## Sus scrofa LOC100153899 (Serpin domain-containing protein)

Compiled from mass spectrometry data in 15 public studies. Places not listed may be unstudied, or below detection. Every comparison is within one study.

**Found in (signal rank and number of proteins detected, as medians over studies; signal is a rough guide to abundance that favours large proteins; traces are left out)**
- blood serum; #24 of 320 (1 study)
- cerebrospinal fluid; #61 of 740 (1 study)
- lung; #370 of 6100 (1 study)
- lung upper lobe; #300 of 2900 (1 study)
- lung lower lobe; #330 of 3200 (1 study)
- granulosa cells; #360 of 3100 (1 study)
- pituitary gland; #550 of 6400 (1 study)
- pancreas; #700 of 6000 (1 study)
- fermented sausage (Sus scrofa with Lactococcus lactis); #440 of 1900 (1 study)
- heart left ventricle; #650 of 3500 (1 study)
- heart; #740 of 2400 (1 study)
- anterior pituitary cells; #1300 of 6400 (1 study)
- skeletal muscle; #1700 of 3000 (1 study)

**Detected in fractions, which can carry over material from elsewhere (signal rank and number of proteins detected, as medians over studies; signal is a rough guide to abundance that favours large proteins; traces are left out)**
- blood plasma, depleted of abundant proteins; #18 of 620 (2 studies, 16 to 20)
- blood serum, depleted of abundant proteins; #32 of 390 (1 study)